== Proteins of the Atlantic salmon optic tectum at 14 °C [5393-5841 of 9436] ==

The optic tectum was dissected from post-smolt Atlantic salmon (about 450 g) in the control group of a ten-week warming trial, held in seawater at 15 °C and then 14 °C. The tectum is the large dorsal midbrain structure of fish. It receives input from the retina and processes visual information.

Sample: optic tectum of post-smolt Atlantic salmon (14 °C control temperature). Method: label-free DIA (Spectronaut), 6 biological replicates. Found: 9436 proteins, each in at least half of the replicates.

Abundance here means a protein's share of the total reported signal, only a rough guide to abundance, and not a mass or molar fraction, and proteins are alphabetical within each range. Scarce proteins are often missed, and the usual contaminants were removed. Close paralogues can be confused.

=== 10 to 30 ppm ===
Symbol,Name
aars2,Alanine--tRNA ligase
ACCN2,Acid-sensing ion channel 1
adap1,Arf-GAP with dual PH domain-containing protein 1 isoform X1
add3,Gamma-adducin
ADX,"Adrenodoxin, mitochondrial"
AGK,"Acylglycerol kinase, mitochondrial"
akt2,non-specific serine/threonine protein kinase
AMPD3,AMP deaminase
ANGT,Angiotensinogen
ankrd29,Ankyrin repeat domain 29
APOH,Beta-2-glycoprotein 1
arfgef3,Brefeldin A-inhibited guanine nucleotide-exchange protein 3 isoform X1
arhgap32,Rho GTPase-activating protein 32 isoform X1
arl15,ADP-ribosylation factor-like protein 15 isoform X1
armc8,Armadillo repeat-containing protein 8
atpaf1,ATP synthase mitochondrial F1 complex assembly factor 1
atrn,Attractin isoform X1
bhmt,Betaine--homocysteine S-methyltransferase 1
BLVRB,Flavin reductase
btbd11,Ankyrin repeat and BTB/POZ domain-containing protein BTBD11 isoform X1
c8a,Complement component C8 alpha chain
CA123,CXXC motif containing zinc binding protein
camk4,Calcium/calmodulin-dependent protein kinase type IV
casc4,Protein CASC4 isoform X1
ccny,Cyclin-Y isoform X1
CCS,Superoxide dismutase copper chaperone
cdk16,Cyclin-dependent kinase 16 isoform X1
cnbp,Zinc finger protein 9 isoform X2
crbn,Protein cereblon
cssa25h2orf76,UPF0538 protein C2orf76 homolog
cstf1,Cleavage stimulation factor 50 kDa subunit
DAP1,Death-associated protein 1
dbnd1,Dysbindin domain-containing protein 1 isoform X1
dc1i2,Cytoplasmic dynein 1 intermediate chain 2 isoform X1
DCUP,Uroporphyrinogen decarboxylase
ddrgk1,DDRGK domain-containing protein 1
DNAL1,"Dynein light chain 1, axonemal"
DNJB6,DnaJ homolog subfamily B member 6
DSCR3,Down syndrome critical region protein 3
Eap30a,Vacuolar-sorting protein SNF8
ecsit,"Evolutionarily conserved signaling intermediate in Toll pathway, mitochondrial"
eif5b,Eukaryotic translation initiation factor 5B
elac2,Zinc phosphodiesterase ELAC protein 2
elfn1,Protein ELFN1
emc4,ER membrane protein complex subunit 4
EPD,Ependymin
ezr,Ezrin
F108B,Abhydrolase domain-containing protein FAM108B1
F1142,FAM114A2
F136A,Protein FAM136A
F13A,Coagulation factor XIII A chain
fam192a,Protein FAM192A isoform X1
focad,Focadhesin isoform X1
gpm6b,Neuronal membrane glycoprotein M6-b isoform X1
GRHPR,Glyoxylate reductase/hydroxypyruvate reductase
grwd1,Glutamate-rich WD repeat-containing protein 1
gucy1a2,guanylate cyclase
hdac6,Histone deacetylase 6
hhatl,Protein-cysteine N-palmitoyltransferase HHAT-like protein isoform X2
hid1,Protein HID1 isoform X1
hmg20a,High mobility group protein 20A isoform X1
hnrnpl,Heterogeneous nuclear ribonucleoprotein L isoform X1
homer3,Homer protein homolog 3 isoform X1
hs1bp3,HCLS1-binding protein 3
ICAL,Calpastatin
impdh2,Inosine-5'-monophosphate dehydrogenase
kcnab2,Voltage-gated potassium channel subunit beta-1
kiaa1211,Capping protein inhibiting regulator of actin dynamics isoform X2
klhdc4,Kelch domain-containing protein 4
KPCA,Kinase C alpha type
lcp1,Plastin-2
ldhd,"Probable D-lactate dehydrogenase, mitochondrial isoform X1"
LOC100194569,Endoplasmic reticulum junction formation protein lunapark
LOC100195223,RNA 3'-terminal-phosphate cyclase (ATP)
LOC100380747,Neurabin-2
LOC100380759,threonine--tRNA ligase
LOC100526765,vascular cell adhesion protein 1
LOC106560350,Formin-2-like
LOC106560355,GTP-binding protein REM 2-like isoform X1
LOC106560430,Non-specific lipid-transfer protein-like
LOC106560490,Dedicator of cytokinesis protein 7-like
LOC106560815,C-factor-like isoform X1
LOC106561201,Metabotropic glutamate receptor 3
LOC106561357,"Probable fructose-2,6-bisphosphatase TIGAR A isoform X1"
LOC106561645,Dynamin-1-like protein isoform X1
LOC106562065,Embryonic polyadenylate-binding protein 2-B-like isoform X1
LOC106562105,Eukaryotic translation initiation factor 4 gamma 2-like
LOC106562151,Tight junction protein ZO-1-like isoform X1
LOC106562153,Amyloid beta A4 precursor protein-binding family A member 2-like isoform X1
LOC106562277,RNA-binding Raly-like protein
LOC106562346,La-related protein 6-like
LOC106562409,Sorting nexin-1-like isoform X1
LOC106562864,Homer protein homolog 2-like
LOC106563032,Synaptic vesicle glycoprotein 2C-like
LOC106563118,Calcium/calmodulin-dependent protein kinase kinase 2-like isoform X1
LOC106563121,Patatin-like phospholipase domain-containing protein 7
LOC106563155,GPN-loop GTPase 3
LOC106563179,
LOC106563222,Leucine-rich repeat transmembrane neuronal protein 4-like isoform X1
LOC106563531,Protein TSSC4
LOC106563640,Defense protein Hdd11
LOC106563687,Sorting nexin-12-like isoform X1
LOC106563801,Coronin
LOC106563834,Protein furry homolog
LOC106564013,Eukaryotic translation initiation factor 3 subunit B
LOC106564107,Vascular cell adhesion protein 1-like
LOC106564118,THUMP domain-containing protein 1-like
LOC106564333,Neuronal pentraxin receptor-like
LOC106564512,Transcription activator BRG1-like
LOC106564539,Serine hydrolase-like protein
LOC106564681,Myosin-10-like isoform X1
LOC106564794,V-type proton ATPase subunit a
LOC106564809,Phosphofurin acidic cluster sorting protein 2-like isoform X1
LOC106565016,RNA-binding protein 39-like isoform X1
LOC106565050,Endoplasmic reticulum-Golgi intermediate compartment protein
LOC106565157,Bcl10-interacting CARD protein-like
LOC106565215,phosphatidate phosphatase
LOC106565273,Ral GTPase-activating protein subunit beta-like isoform X1
LOC106565634,Nuclear ubiquitous casein and cyclin-dependent kinase substrate 1-like isoform X1
LOC106565887,Eukaryotic translation initiation factor 4 gamma 3-like isoform X1
LOC106566032,60S acidic ribosomal protein P2
LOC106566081,Uncharacterized protein LOC106566081
LOC106566125,Cytochrome c oxidase subunit NDUFA4-like
LOC106566187,Translation machinery-associated protein 7
LOC106566202,Cullin-associated NEDD8-dissociated protein 1-like
LOC106566211,Mesencephalic astrocyte-derived neurotrophic factor-like
LOC106566313,Plasma membrane calcium-transporting ATPase 2-like
LOC106566412,Transmembrane emp24 domain-containing protein 4-like
LOC106566435,Brefeldin A-inhibited guanine nucleotide-exchange protein 2-like
LOC106566913,UHRF1-binding protein 1-like
LOC106566997,ATP-dependent 6-phosphofructokinase
LOC106567148,Basement membrane-specific heparan sulfate proteoglycan core protein-like isoform X1
LOC106567233,PRA1 family protein
LOC106567442,Clathrin interactor 1-like isoform X1
LOC106567581,Protein LAP2-like isoform X1
LOC106567700,Phosphatidylinositol 3-kinase regulatory subunit alpha
LOC106567791,Moesin isoform X1
LOC106567799,SWI/SNF-related matrix-associated actin-dependent regulator of chromatin subfamily A member 5-like isoform X1
LOC106567935,"Spectrin beta chain, non-erythrocytic 4-like"
LOC106567955,Autophagy-related protein 101
LOC106568328,Enolase-phosphatase E1
LOC106568336,Soluble lamin-associated protein of 75 kDa-like isoform X1
LOC106568356,fructose-bisphosphatase
LOC106568371,Contactin-associated protein-like 4
LOC106568395,Sorting nexin
LOC106568437,E3 ubiquitin-protein ligase UHRF
LOC106568517,Potassium/sodium hyperpolarization-activated cyclic nucleotide-gated channel 1-like
LOC106568602,Disabled homolog 2-interacting protein-like isoform X1
LOC106568695,Probable G-protein coupled receptor 158
LOC106568864,Eukaryotic translation initiation factor 4 gamma 1-like isoform X1
LOC106568925,Protein phosphatase 1L
LOC106569212,Cytochrome c oxidase assembly factor 1 homolog
LOC106569495,Cytoplasmic dynein 1 intermediate chain 2-like isoform X1
LOC106569671,WD repeat-containing protein 47-like
LOC106570187,Splicing factor 3B subunit 4-like
LOC106570241,Transmembrane protein 222-like isoform X1
LOC106570403,60S acidic ribosomal protein P1
LOC106570463,Neurabin-1-like isoform X1
LOC106570632,CLIP-associating protein 1-like
LOC106570633,F-box/LRR-repeat protein 2-like isoform X1
LOC106571168,"Reticulon-4-interacting protein 1 homolog, mitochondrial-like"
LOC106571498,Disheveled-associated activator of morphogenesis 1-like isoform X1
LOC106571592,WD repeat-containing protein 20-like
LOC106571593,Serine/threonine protein phosphatase 2A regulatory subunit
LOC106571599,Protein FAM49A isoform X1
LOC106571612,"Glutaredoxin-related protein 5, mitochondrial-like"
LOC106571624,Kelch repeat and BTB domain-containing protein 11-like
LOC106571850,Dedicator of cytokinesis protein 3-like
LOC106571870,Rabenosyn-5-like
LOC106571901,Nuclear pore membrane glycoprotein 210-like
LOC106572414,FERM domain-containing protein 4B-like isoform X1
LOC106572636,Prefoldin subunit 4
LOC106572752,Copine-9-like isoform X1
LOC106572880,Tumor protein D54-like isoform X1
LOC106572969,Reelin
LOC106573065,Rab GDP dissociation inhibitor
LOC106573225,Spondin-1
LOC106573466,Protein 4.1-like
LOC106573651,sphingomyelin phosphodiesterase
LOC106573662,E3 ubiquitin-protein ligase
LOC106573760,Aminopeptidase
LOC106573817,UV excision repair protein RAD23
LOC106573878,Guanidinoacetate N-methyltransferase
LOC106573934,Small glutamine-rich tetratricopeptide repeat (TPR)-containing
LOC106573989,Kinesin-like protein KIF1A
LOC106574055,Rab GTPase-activating protein 1-like isoform X1
LOC106574072,Syntaxin-6-like isoform X1
LOC106574278,Septin
LOC106574363,Ras-associated and pleckstrin homology domains-containing protein 1-like
LOC106574418,SLIT and NTRK-like protein 1
LOC106574714,non-specific serine/threonine protein kinase
LOC106574862,Synapse-associated protein 1-like isoform X2
LOC106575118,Myosin-11-like
LOC106575469,Uncharacterized protein LOC106575469
LOC106575667,Importin-5-like
LOC106575751,Coagulation factor VII-like
LOC106575862,Uncharacterized protein LOC106575862
LOC106575999,Protein phosphatase 1H-like
LOC106576015,Adenylyltransferase and sulfurtransferase MOCS3
LOC106576037,UPF0606 protein KIAA1549-like
LOC106576073,Dedicator of cytokinesis protein 4-like isoform X1
LOC106576198,Inter-alpha-trypsin inhibitor heavy chain H2-like
LOC106576559,Protein piccolo-like
LOC106576670,Transmembrane protein 178B
LOC106576824,SEC23-interacting protein-like isoform X1
LOC106577133,Fibroblast growth factor-binding protein 2-like
LOC106577456,Sodium/potassium/calcium exchanger 2-like isoform X1
LOC106577647,DnaJ homolog subfamily C member 3-like
LOC106577932,Cerebellin-1-like
LOC106578017,Phosphofurin acidic cluster sorting protein 1-like isoform X1
LOC106578056,Phosphorylase b kinase regulatory subunit
LOC106578162,ATP-binding cassette sub-family G member 2-like
LOC106578169,Fibrinogen alpha chain
LOC106578534,Mitochondrial folate transporter/carrier-like
LOC106578546,Ras-related protein Rab-18
LOC106578639,Sickle tail protein-like isoform X1
LOC106578649,HEAT repeat-containing protein 5B-like
LOC106578707,Plexin domain-containing protein 2-like isoform X1
LOC106579229,BTB/POZ domain-containing protein KCTD5-like isoform X1
LOC106579286,Inhibitor of nuclear factor kappa-B kinase subunit alpha
LOC106579454,Transferrin receptor protein 1-like isoform X1
LOC106579794,Ubiquitin-associated domain-containing protein 1
LOC106580017,Mitochondrial-processing peptidase subunit alpha-like
LOC106580130,Formin-binding protein 1-like isoform X1
LOC106580373,Probable E3 ubiquitin-protein ligase HECTD4 isoform X1
LOC106580405,Pyridoxal phosphate phosphatase-like
LOC106580455,ATPase family AAA domain-containing protein 1-A-like
LOC106580720,Leucine-rich repeat and fibronectin type III domain-containing protein 1-like protein
LOC106580873,Huntingtin-interacting protein 1-like isoform X1
LOC106580885,Delta and Notch-like epidermal growth factor-related receptor
LOC106581043,Apoptosis-inducing factor 3-like isoform X1
LOC106581331,von Willebrand factor A domain-containing protein 5A-like isoform X1
LOC106581882,U8 snoRNA-decapping enzyme-like isoform X1
LOC106582758,RNA-binding protein 6-like isoform X1
LOC106582762,Uncharacterized protein isoform X1
LOC106582832,SLIT-ROBO Rho GTPase-activating protein 2-like isoform X1
LOC106582908,Death-inducer obliterator 1-like isoform X1
LOC106582912,Cadherin-4-like isoform X1
LOC106583045,MAP7 domain-containing protein 1-like isoform X1
LOC106583276,SAP domain-containing ribonucleoprotein-like isoform X1
LOC106583441,Protein bassoon-like isoform X1
LOC106583945,Myc-associated zinc finger protein-like
LOC106584039,proline--tRNA ligase
LOC106584119,WD repeat-containing protein 26-like isoform X1
LOC106584303,Kininogen
LOC106584324,Epidermal growth factor receptor substrate 15-like isoform X1
LOC106584398,Secretory carrier-associated membrane protein
LOC106584654,creatine kinase
LOC106584787,Protein phosphatase 1 regulatory subunit 12A-like isoform X1
LOC106584819,Atlastin-2-like isoform X1
LOC106584891,Tight junction protein ZO-2-like isoform X1
LOC106585071,Proliferating cell nuclear antigen
LOC106585115,Nucleolysin TIA-1 isoform p40-like
LOC106585281,Zinc finger CCHC domain-containing protein 8
LOC106585527,RIMS-binding protein 2-like
LOC106585818,COMM domain-containing protein 1
LOC106585937,Phosphate transporter
LOC106586256,Disintegrin and metalloproteinase domain-containing protein 23-like isoform X1
LOC106586468,Phosphodiesterase
LOC106586624,Immunoglobulin superfamily member 3-like
LOC106586632,Protein dopey-2-like isoform X1
LOC106586794,RNA helicase
LOC106587180,Cytochrome b5-like
LOC106587190,Synaptic vesicle membrane protein VAT-1 homolog-like
LOC106587257,Paraplegin-like isoform X1
LOC106587329,Ubiquitin carboxyl-terminal hydrolase
LOC106587472,Nuclear pore complex protein Nup133-like
LOC106587968,Cadherin-related family member 5-like
LOC106588434,Protein FAM131B-like isoform X1
LOC106588514,Helicase SKI2W-like
LOC106588554,Death-associated protein kinase 2-like
LOC106588814,Phosphoprotein associated with glycosphingolipid-enriched microdomains 1-like
LOC106588976,Alpha-catulin-like isoform X1
LOC106589082,"KH domain-containing, RNA-binding, signal transduction-associated protein 1-like"
LOC106589157,CUB and sushi domain-containing protein 2-like
LOC106589319,SRC kinase signaling inhibitor 1-like isoform X1
LOC106589781,Exportin-5-like
LOC106589814,1-acyl-sn-glycerol-3-phosphate acyltransferase epsilon-like
LOC106590118,Ubiquitin-like modifier-activating enzyme 5
LOC106590191,Serine/threonine-protein kinase PRP4 homolog
LOC106590251,protein disulfide-isomerase
LOC106590630,F-box/SPRY domain-containing protein 1
LOC106591090,Neurobeachin-like
LOC106591332,Calcium/calmodulin-dependent protein kinase type II delta chain-like
LOC106591558,Ryanodine receptor 2-like
LOC106592072,Ubiquitin carboxyl-terminal hydrolase 8-like
LOC106592866,Ankyrin-2-like
LOC106593396,Neuroblastoma-amplified sequence-like
LOC106593465,Caskin-1-like
LOC106593509,DOMON domain-containing protein FRRS1L-like
LOC106593519,"cGMP-dependent 3',5'-cyclic phosphodiesterase-like"
LOC106593546,Periphilin-1-like
LOC106593728,Phosphoribosyl pyrophosphate synthase-associated protein 2
LOC106593802,Epidermal growth factor receptor kinase substrate 8-like
LOC106593883,Extracellular matrix protein 1-like
LOC106593938,Glycine-rich cell wall structural protein 1.0-like isoform X1
LOC106593974,Sodium/calcium exchanger 3-like
LOC106594232,SH3 and multiple ankyrin repeat domains protein 3-like
LOC106594566,Nucleoporin SEH1 isoform X1
LOC106594785,IQ motif and SEC7 domain-containing protein 2-like
LOC106594871,"ATP-binding cassette sub-family B member 7, mitochondrial-like"
LOC106596360,Transcription factor BTF3
LOC106596382,ubiquitinyl hydrolase 1
LOC106596916,Rab-3A-interacting protein-like
LOC106597507,UDP-glucose 6-dehydrogenase-like isoform X1
LOC106598984,Dipeptidyl peptidase 9-like isoform X1
LOC106599100,Nucleoprotein TPR
LOC106599269,tRNA selenocysteine-associated protein 1
LOC106599284,Collagen alpha-1(XVIII) chain-like isoform X1
LOC106599721,adenylate cyclase
LOC106599757,Adhesion G protein-coupled receptor L2-like isoform X1
LOC106599769,Serine/arginine-rich splicing factor 11-like isoform X1
LOC106600329,DDB1- and CUL4-associated factor 8-like isoform X1
LOC106600427,Niemann-Pick C1 protein-like
LOC106600822,Rap guanine nucleotide exchange factor-like 1 isoform X1
LOC106600892,Adenylosuccinate lyase
LOC106600983,Tectonin beta-propeller repeat-containing protein 2-like isoform X1
LOC106601417,Cerebellar degeneration-related protein 2-like
LOC106601830,Tectonin beta-propeller repeat-containing protein 1-like
LOC106602056,mannosyl-glycoprotein endo-beta-N-acetylglucosaminidase
LOC106602108,Latrophilin-3-like
LOC106602204,Zinc finger protein 638-like isoform X1
LOC106602980,Complement C2
LOC106603350,"39S ribosomal protein L48, mitochondrial-like isoform X2"
LOC106603776,Ribosomal protein S6 kinase
LOC106604134,Shootin-1
LOC106604187,Glycine receptor subunit alphaZ1-like isoform X1
LOC106604238,Rho guanine nucleotide exchange factor 9
LOC106604249,Caltractin-like
LOC106604268,Moesin-like
LOC106604436,Lysosome-associated membrane glycoprotein 2-like isoform X1
LOC106604773,"39S ribosomal protein L18, mitochondrial-like isoform X2"
LOC106605019,Cysteine sulfinic acid decarboxylase-like
LOC106605108,Nuclear inhibitor of protein phosphatase 1-like
LOC106605404,Abhydrolase domain-containing protein 16A-like isoform X1
LOC106605475,Protein DEK-like isoform X1
LOC106606157,Lysophosphatidylcholine acyltransferase 1-like
LOC106606482,cAMP-dependent protein kinase type I-beta regulatory subunit-like
LOC106606503,Mitochondrial import inner membrane translocase subunit tim16-like
LOC106606807,Protein phosphatase 1 regulatory subunit 29-like
LOC106606945,ribonuclease Z
LOC106607127,Protein FMC1 homolog
LOC106607128,Protein FAM234B-like
LOC106607206,Hemicentin-1-like isoform X1
LOC106607723,E3 UFM1-protein ligase 1
LOC106607891,Centrosomal protein of 170 kDa protein B-like isoform X1
LOC106608239,Neurexin-3a-like isoform X1
LOC106608435,Uncharacterized protein LOC106608435
LOC106608645,Tripartite motif-containing protein 16-like isoform X1
LOC106608675,Macrophage-capping protein-like isoform X1
LOC106608771,Cornifelin homolog B-like
LOC106608805,Uncharacterized protein si:ch1073-126c3.2
LOC106608850,Apoptotic chromatin condensation inducer in the nucleus-like isoform X1
LOC106609192,Conserved oligomeric Golgi complex subunit 5
LOC106609359,Gelsolin
LOC106609365,Serine/threonine-protein phosphatase 6 regulatory subunit 2-like isoform X1
LOC106609610,Exocyst complex component Sec8
LOC106609785,Nuclear-interacting partner of ALK-like
LOC106609962,Plasma protease C1 inhibitor-like
LOC106610003,Long-chain-fatty-acid--CoA ligase
LOC106610594,cyclic pyranopterin monophosphate synthase
LOC106610626,Echinoderm microtubule-associated protein-like 1 isoform X1
LOC106610664,peptide-methionine (S)-S-oxide reductase
LOC106610815,Serine/arginine repetitive matrix protein 1-like isoform X2
LOC106611415,Tetratricopeptide repeat protein 9A-like
LOC106611620,Nucleophosmin
LOC106611788,Neuronal acetylcholine receptor subunit alpha-3-like
LOC106611843,Protocadherin alpha-C2-like
LOC106612280,Shootin-1
LOC106612300,"ES1 protein homolog, mitochondrial-like"
LOC106612324,Gap junction protein
LOC106612374,Ras-related protein Rab-4
LOC106612566,Mitochondrial fission factor
LOC106612620,serine--tRNA ligase
LOC106612658,Phosphatidylinositol transfer protein alpha isoform-like
LOC106613191,Roundabout homolog 2-like isoform X1
LOC106613573,Calcium/calmodulin-dependent protein kinase type IV-like
LOC106613590,diphthine methyl ester synthase
LOC106613619,WD repeat-containing protein 18
LOC106613649,DAZ-associated protein 1-like isoform X1
LOC106613681,Calcium homeostasis endoplasmic reticulum protein-like isoform X1
LOC106613866,Glypican-5-like
LOC106613871,Glypican-1-like
LOC106613902,Calreticulin
MA6D1,MAP6 domain-containing protein 1
man2a1,Alpha-mannosidase
METL9,Methyltransferase-like protein 9
mfi2,Serotransferrin
mrpl22,"39S ribosomal protein L22, mitochondrial"
MTMR2,"Phosphatidylinositol-3,5-bisphosphate 3-phosphatase"
N6MT2,EEF1A lysine methyltransferase 1
naa35,"N-alpha-acetyltransferase 35, NatC auxiliary subunit"
ncbp1,Nuclear cap-binding protein subunit 1
nedd8,Ubiquitin-like protein NEDD8
nfyc,Nuclear transcription factor Y subunit gamma isoform X1
NHLC3,NHL repeat-containing protein 3
nlrx1,NLR family member X1 isoform X1
NPS3A,NipSnap homolog 3A
NTAN1,N-terminal asparagine amidohydrolase
nubpl,Iron-sulfur protein NUBPL isoform X1
nup153,Nuclear pore complex protein Nup153 isoform X1
nup205,Nuclear pore complex protein Nup205
optn,Optineurin
parp4,Poly [ADP-ribose] polymerase
PDC10,Programmed cell death protein 10
pggt1b,Geranylgeranyl transferase type-1 subunit beta
pigq,Phosphatidylinositol N-acetylglucosaminyltransferase subunit Q
PIMT,Protein-L-isoaspartate O-methyltransferase
PKP3,Plakophilin-3
pofut1,GDP-fucose protein O-fucosyltransferase 1
PPCE,Prolyl endopeptidase
ppil4,Peptidyl-prolyl cis-trans isomerase
PSB4,Proteasome subunit beta
RAD21,Double-strand-break repair protein rad21 homolog
rbx1,E3 ubiquitin-protein ligase RBX1
RET1,Proto-oncogene tyrosine-protein kinase receptor Ret
RL35,60S ribosomal protein L35
RPAB3,"DNA-directed RNA polymerases I, II, and III subunit RPABC3"
rrbp1,Ribosome-binding protein 1 isoform X1
RT32,"39S ribosomal protein L42, mitochondrial-like"
rwdd4,RWD domain-containing protein 4 isoform X1
saps3,"SAPS domain family, member 3 isoform X1"
scyl2,SCY1-like protein 2 isoform X1
sh3glb1,Endophilin-B1
shc3,SHC-transforming protein 3 isoform X1
slc25a13,Calcium-binding mitochondrial carrier protein Aralar2 isoform X1
slc25a35,Solute carrier family 25 member 35
snx4,Sorting nexin-4 isoform X1
spata5,vesicle-fusing ATPase
SRAC1,Protein SERAC1 isoform X1
srgap3,SLIT-ROBO Rho GTPase-activating protein 3 isoform X1
SRP19,Signal recognition particle 19 kDa protein
SRP54,Signal recognition particle 54 kDa protein
strn4,Striatin-4
STX7,Syntaxin-7
sympk,Symplekin
TBK1,Serine/threonine-protein kinase TBK1
tdp2,Tyrosyl-DNA phosphodiesterase 2 isoform X1
tex10,Testis-expressed sequence 10 protein
tgfbrap1,Transforming growth factor-beta receptor-associated protein 1 isoform X1
TGM2,Protein-glutamine gamma-glutamyltransferase 2
THAS,Thromboxane-A synthase
TIG3,Retinoic acid receptor responder protein 3
timm10b,Mitochondrial import inner membrane translocase subunit Tim10 B
timm9,Mitochondrial import inner membrane translocase subunit
TPPC5,Trafficking protein particle complex subunit 5
trmt5,tRNA (guanine(37)-N1)-methyltransferase
TXND1,Thioredoxin domain-containing protein 1
yars2,Tyrosine--tRNA ligase